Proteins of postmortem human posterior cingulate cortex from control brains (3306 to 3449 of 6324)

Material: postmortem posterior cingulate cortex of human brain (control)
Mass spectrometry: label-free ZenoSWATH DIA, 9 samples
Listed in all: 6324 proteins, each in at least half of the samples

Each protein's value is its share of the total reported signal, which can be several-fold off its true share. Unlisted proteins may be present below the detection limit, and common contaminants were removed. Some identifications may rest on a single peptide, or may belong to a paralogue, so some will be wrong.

rank	gene	protein name	amount (ppm)	seen in
3306	CSRP2	Cysteine and glycine-rich protein 2	25	9/9
3307	SYT11	Synaptotagmin-11	25	9/9
3308	RBFOX2	RNA binding protein fox-1 homolog 2	25	9/9
3309	VPS39	Vam6/Vps39-like protein	25	9/9
3310	BCKDK	Branched-chain alpha-ketoacid dehydrogenase kinase	25	9/9
3311	STT3B	Dolichyl-diphosphooligosaccharide--protein glycosyltransferase subunit STT3B	25	9/9
3312	TGFBI	Transforming growth factor-beta-induced protein ig-h3	25	9/9
3313	PARP9	Protein mono-ADP-ribosyltransferase PARP9	25	8/9
3314	UBP1	Upstream-binding protein 1	25	9/9
3315	SCYL2	SCY1-like protein 2	25	9/9
3316	EIF2B2	Translation initiation factor eIF2B subunit beta	25	9/9
3317	SIAE	Sialate O-acetylesterase	25	9/9
3318	PIP4P1	Type 1 phosphatidylinositol 4,5-bisphosphate 4-phosphatase	25	9/9
3319	SNX18	Sorting nexin-18	25	9/9
3320	NAPRT	Nicotinate phosphoribosyltransferase	25	9/9
3321	CARMIL1	F-actin-uncapping protein LRRC16A	25	9/9
3322	VIPAS39	Spermatogenesis-defective protein 39 homolog	25	9/9
3323	DHRS4	Dehydrogenase/reductase SDR family member 4	25	9/9
3324	ELOB	Elongin-B	24	9/9
3325	BTBD8	BTB/POZ domain-containing protein 8	24	9/9
3326	GPAA1	GPI-anchor transamidase component GPAA1	24	9/9
3327	MYO1C	Unconventional myosin-Ic	24	9/9
3328	RBSN	Rabenosyn-5	24	9/9
3329	SMYD3	Histone-lysine N-methyltransferase SMYD3	24	9/9
3330	DAD1	Dolichyl-diphosphooligosaccharide--protein glycosyltransferase subunit DAD1	24	9/9
3331	PSD2	PH and SEC7 domain-containing protein 2	24	9/9
3332	RPLP1	Large ribosomal subunit protein P1	24	9/9
3333	CDC42EP1	Cdc42 effector protein 1	24	9/9
3334	MRPL19	Large ribosomal subunit protein bL19m	24	9/9
3335	ERC1	ELKS/Rab6-interacting/CAST family member 1	24	9/9
3336	PELO	Protein pelota homolog	24	9/9
3337	SORL1	Sortilin-related receptor	24	9/9
3338	IGKV4-1	Immunoglobulin kappa variable 4-1	24	9/9
3339	SORBS3	Vinexin	24	9/9
3340	RPL13	Large ribosomal subunit protein eL13	24	9/9
3341	MEGF9	Multiple epidermal growth factor-like domains protein 9	24	9/9
3342	CTSZ	Cathepsin Z	24	9/9
3343	PFDN2	Prefoldin subunit 2	24	9/9
3344	PPFIA1	Liprin-alpha-1	24	9/9
3345	AGO1	Protein argonaute-1	24	9/9
3346	PLAAT3	Phospholipase A and acyltransferase 3	24	9/9
3347	SMAD2	Mothers against decapentaplegic homolog 2	24	9/9
3348	SF3A1	Splicing factor 3A subunit 1	24	9/9
3349	TOP2B	DNA topoisomerase 2-beta	24	9/9
3350	SGSM1	Small G protein signaling modulator 1	24	9/9
3351	REPS2	RalBP1-associated Eps domain-containing protein 2	24	9/9
3352	SNX29	Sorting nexin-29	24	9/9
3353	PCYT1A	Choline-phosphate cytidylyltransferase A	24	9/9
3354	KLK6	Kallikrein-6	24	9/9
3355	SLC35F6	Solute carrier family 35 member F6	24	9/9
3356	BAG5	BAG family molecular chaperone regulator 5	24	9/9
3357	PI4K2A	Phosphatidylinositol 4-kinase type 2-alpha	24	9/9
3358	SDHC	Succinate dehydrogenase cytochrome b560 subunit, mitochondrial	24	9/9
3359	SEC63	Translocation protein SEC63 homolog	24	9/9
3360	OXA1L	Mitochondrial inner membrane protein OXA1L	24	9/9
3361	RFK	Riboflavin kinase	24	9/9
3362	AACS	Acetoacetyl-CoA synthetase	24	9/9
3363	PPIH	Peptidyl-prolyl cis-trans isomerase H	24	9/9
3364	PIK3C2A	Phosphatidylinositol 4-phosphate 3-kinase C2 domain-containing subunit alpha	24	9/9
3365	ALKBH4	Alpha-ketoglutarate-dependent dioxygenase alkB homolog 4	24	9/9
3366	NEMF	Ribosome quality control complex subunit NEMF	24	9/9
3367	SLC25A42	Mitochondrial coenzyme A transporter SLC25A42	24	9/9
3368	SPTA1	Spectrin alpha chain, erythrocytic 1	24	9/9
3369	USP8	Ubiquitin carboxyl-terminal hydrolase 8	24	9/9
3370	BNIP1	Vesicle transport protein SEC20	24	9/9
3371	STMN2	Stathmin-2	24	9/9
3372	ECPAS	Proteasome adapter and scaffold protein ECM29	24	9/9
3373	ADGRB3	Adhesion G protein-coupled receptor B3	24	9/9
3374	ASAP3	Arf-GAP with SH3 domain, ANK repeat and PH domain-containing protein 3	24	9/9
3375	TENM4	Teneurin-4	24	9/9
3376	AUP1	Lipid droplet-regulating VLDL assembly factor AUP1	24	9/9
3377	TMX2	Thioredoxin-related transmembrane protein 2	24	9/9
3378	REEP1	Receptor expression-enhancing protein 1	24	9/9
3379	MAGI1	Membrane-associated guanylate kinase, WW and PDZ domain-containing protein 1	24	9/9
3380	ZNF207	BUB3-interacting and GLEBS motif-containing protein ZNF207	24	9/9
3381	CERS4	Ceramide synthase 4	24	9/9
3382	VPS13D	Intermembrane lipid transfer protein VPS13D	24	9/9
3383	ZDHHC5	Palmitoyltransferase ZDHHC5	24	9/9
3384	PTPRG	Receptor-type tyrosine-protein phosphatase gamma	24	9/9
3385	ELP1	Elongator complex protein 1	24	9/9
3386	GPSM1	G-protein-signaling modulator 1	24	9/9
3387	NKIRAS1	NF-kappa-B inhibitor-interacting Ras-like protein 1	24	9/9
3388	AGFG2	Arf-GAP domain and FG repeat-containing protein 2	23	9/9
3389	NLRX1	NLR family member X1	23	9/9
3390	ABRAXAS2	BRISC complex subunit Abraxas 2	23	9/9
3391	LIMS1	LIM and senescent cell antigen-like-containing domain protein 1	23	9/9
3392	CA14	Carbonic anhydrase 14	23	9/9
3393	ASTN1	Astrotactin-1	23	9/9
3394	STK11	Serine/threonine-protein kinase STK11	23	9/9
3395	SRPK1	SRSF protein kinase 1	23	9/9
3396	ERBIN	Erbin	23	9/9
3397	PGBD5	PiggyBac transposable element-derived protein 5	23	9/9
3398	PLEKHA5	Pleckstrin homology domain-containing family A member 5	23	9/9
3399	GDE1	Glycerophosphodiester phosphodiesterase 1	23	9/9
3400	ERMP1	Endoplasmic reticulum metallopeptidase 1	23	9/9
3401	RAB31	Ras-related protein Rab-31	23	9/9
3402	BCLAF1	Bcl-2-associated transcription factor 1	23	9/9
3403	OPLAH	5-oxoprolinase	23	9/9
3404	PCBD1	Pterin-4-alpha-carbinolamine dehydratase	23	9/9
3405	SMU1	WD40 repeat-containing protein SMU1	23	9/9
3406	RPS19	Small ribosomal subunit protein eS19	23	9/9
3407	PTEN	Phosphatidylinositol 3,4,5-trisphosphate 3-phosphatase and dual-specificity protein phosphatase PTEN	23	9/9
3408	NAPEPLD	N-acyl-phosphatidylethanolamine-hydrolyzing phospholipase D	23	9/9
3409	IRS2	Insulin receptor substrate 2	23	9/9
3410	TBCK	TBC domain-containing protein kinase-like protein	23	9/9
3411	IGHG3	Immunoglobulin heavy constant gamma 3	23	9/9
3412	ZFYVE21	Zinc finger FYVE domain-containing protein 21	23	9/9
3413	HECTD3	E3 ubiquitin-protein ligase HECTD3	23	9/9
3414	LIN7C	Protein lin-7 homolog C	23	9/9
3415	ATOX1	Copper transport protein ATOX1	23	8/9
3416	MINDY1	Ubiquitin carboxyl-terminal hydrolase MINDY-1	23	9/9
3417	GPR150	Probable G-protein coupled receptor 150	23	9/9
3418	RIMS2	Regulating synaptic membrane exocytosis protein 2	23	9/9
3419	MRPL46	Large ribosomal subunit protein mL46	23	9/9
3420	ACBD5	Acyl-CoA-binding domain-containing protein 5	23	9/9
3421	SHOC2	Leucine-rich repeat protein SHOC-2	23	9/9
3422	UBR1	E3 ubiquitin-protein ligase UBR1	23	9/9
3423	HDDC2	5'-deoxynucleotidase HDDC2	23	9/9
3424	BABAM2	BRISC and BRCA1-A complex member 2	23	9/9
3425	SPON1	Spondin-1	23	9/9
3426	HSD17B11	Estradiol 17-beta-dehydrogenase 11	23	9/9
3427	NIBAN2	Protein Niban 2	23	9/9
3428	SYNPO2	Synaptopodin-2	23	9/9
3429	TTYH2	Protein tweety homolog 2	23	9/9
3430	STX16	Syntaxin-16	23	9/9
3431	UNC119B	Protein unc-119 homolog B	23	9/9
3432	SULT1A1	Sulfotransferase 1A1	23	9/9
3433	RGS20	Regulator of G-protein signaling 20	23	9/9
3434	GRPEL1	GrpE protein homolog 1, mitochondrial	23	9/9
3435	ELN	Elastin	23	8/9
3436	CLUH	Clustered mitochondria protein homolog	23	9/9
3437	PLXND1	Plexin-D1	23	9/9
3438	ETNPPL	Ethanolamine-phosphate phospho-lyase	23	9/9
3439	BMPR2	Bone morphogenetic protein receptor type-2	23	9/9
3440	MRPS2	Small ribosomal subunit protein uS2m	23	9/9
3441	MCUR1	Mitochondrial calcium uniporter regulator 1	23	9/9
3442	EPS8	Epidermal growth factor receptor kinase substrate 8	23	9/9
3443	BECN1	Beclin-1	23	9/9
3444	SYBU	Syntabulin	23	9/9
3445	CD38	ADP-ribosyl cyclase/cyclic ADP-ribose hydrolase 1	23	9/9
3446	TP53BP2	Apoptosis-stimulating of p53 protein 2	23	9/9
3447	CD2AP	CD2-associated protein	23	9/9
3448	SACS	Sacsin	23	9/9
3449	DAZAP1	DAZ-associated protein 1	23	9/9